## PA 34:0

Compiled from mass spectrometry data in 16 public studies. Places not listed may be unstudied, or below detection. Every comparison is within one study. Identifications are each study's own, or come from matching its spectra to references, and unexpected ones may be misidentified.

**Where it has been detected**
  blood plasma (Homo sapiens)  3 studies
  kidney (Mus musculus)  2 studies
  sciatic nerve (Mus musculus)  2 studies
  blood serum (Homo sapiens)  1 study
  brain organoids (Homo sapiens)  1 study
  blood plasma (Mus musculus)  1 study
  retina (Mus musculus)  1 study
  cerebral cortex (Mus musculus)  1 study
  skeletal muscle (Mus musculus)  1 study
  RAW264.7 cells (Mus musculus)  1 study
  entorhinal cortex (Mus musculus)  1 study
  primary visual cortex (Mus musculus)  1 study
  cortical neurons (Mus musculus)  1 study
  activated B cells (Mus musculus)  1 study
  CH12 cells (Mus musculus)  1 study
  Neuro2A cells (Mus musculus)  1 study
  blood plasma (Rattus norvegicus)  1 study
  distal colon (Rattus norvegicus)  1 study

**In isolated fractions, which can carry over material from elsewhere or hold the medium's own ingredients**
  RAW264.7 cells, dense microsomes (Mus musculus)  1 study
  RAW264.7 cells, mitochondria (Mus musculus)  1 study
  RAW264.7 cells, nucleus (Mus musculus)  1 study
  RAW264.7 cells, plasma membrane (Mus musculus)  1 study

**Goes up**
  TMEM120A expression vs mock vector, in mouse Neuro2A Piezo1-knockout cells transiently transfected with a plasmid: 4.5-fold (n=3)
  Ldlr knockout vs wild type, both on high cholesterol/high fat diet, in thioglycollate-elicited peritoneal macrophages of male mice: 1.6-fold (n=9)

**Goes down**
  dominant-negative Twinkle (K320E) vs Cre control, in in vitro LPS-activated splenic B cells from mice: 2.3-fold (n=7)
  fish oil vs no fish oil, with tumor, in distal colon of rats: 2.3-fold (n=3)
  high cholesterol/high fat diet vs normal diet, both wild type, in thioglycollate-elicited peritoneal macrophages of male mice: 2-fold (n=9)
  aged (112 weeks) vs young (8 weeks), in femoral muscle of male C57BL/6J mice: 2.3-fold (n=5)